# Invertase inhibitor (LOC107933694) in Gossypium hirsutum

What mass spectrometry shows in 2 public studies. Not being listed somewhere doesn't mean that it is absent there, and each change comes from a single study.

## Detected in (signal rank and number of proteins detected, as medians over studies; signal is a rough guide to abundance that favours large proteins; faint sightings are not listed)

pollen, uninucleate microspore stage  #17 of 4400 (1 study)
anther  #27 of 3100 (1 study)
mature pollen  #100 of 4400 (1 study)
pollen  #250 of 810 (1 study)
leaf  #2100 of 3000 (1 study)